Homo sapiens SPACA5 – Sperm acrosome-associated protein 5

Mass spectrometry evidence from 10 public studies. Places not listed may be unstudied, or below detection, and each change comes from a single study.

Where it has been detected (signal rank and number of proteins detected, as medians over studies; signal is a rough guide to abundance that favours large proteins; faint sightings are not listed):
- sperm; #480 of 3300 (8 studies, middle half 340 to 600)
- semen; #430 of 1300 (2 studies, 390 to 470)
- seminal plasma; #400 of 780 (1 study)
- testis; #3800 of 5700 (1 study)